# Trypanosoma cruzi TCDM_00457 (Uncharacterized protein)

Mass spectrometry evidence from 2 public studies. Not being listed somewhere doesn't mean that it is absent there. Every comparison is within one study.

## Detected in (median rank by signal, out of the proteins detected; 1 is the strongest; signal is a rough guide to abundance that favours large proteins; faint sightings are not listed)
cultured cells (Trypanosoma cruzi with Rattus norvegicus) [#530 of 3100 (1 study)]
cultured cells [#900 of 3400 (2 studies, 850 to 940)]

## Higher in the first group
Trypanosoma cruzi Sylvio X10 amastigotes purified from infected H9-C2 cardiomyocyte cultures vs Trypanosoma cruzi Sylvio X10 epimastigotes from axenic culture; amastigotes vs epimastigotes: 1.9-fold (n=4)